## Sus scrofa NP_001231909.1, prefoldin subunit 3

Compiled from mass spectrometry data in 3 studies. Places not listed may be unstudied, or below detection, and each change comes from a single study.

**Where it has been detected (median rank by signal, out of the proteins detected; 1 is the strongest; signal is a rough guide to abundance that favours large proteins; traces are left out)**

* skeletal muscle; no. 970 of 1800 (2 studies)
* skeletal muscle (thigh); no. 970 of 1700 (1 study)
* skeletal muscle (upper arm); no. 950 of 1600 (1 study)
* muscle satellite cells; no. 1400 of 2700 (1 study)